## Pigl (N-acetylglucosaminyl-phosphatidylinositol de-N-acetylase) in Mus musculus [Q5SX19]

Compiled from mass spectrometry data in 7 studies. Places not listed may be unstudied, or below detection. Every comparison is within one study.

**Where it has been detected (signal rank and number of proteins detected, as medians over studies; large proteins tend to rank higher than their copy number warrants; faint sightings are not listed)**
cortical astrocytes: no. 4500 of 6500 (1 study)
pancreas: no. 5100 of 7400 (2 studies, 4800 to 5400)

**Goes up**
membrane fraction of bone marrow cells from INR leukemic mice co-cultured with bone marrow endothelial cells; Compound 27 Elovl1 inhibitor (7 days) vs vehicle: 1.8x (n=3)
EpCAM+ colonic epithelial cells sorted from distal colon of C57BL/6 mice; CRM12 C. rodentium-attached cells (6 dpi) vs uninfected: 1.4x (n=3)
liver of mice; liver-specific Lonp1 knockout vs wild type: 1.8x (n=3)
subcutaneous white adipose tissue of male C57BL/6J mice; cold (5 °C) vs thermoneutral (30 °C), 3 weeks: 3.1x (n=5)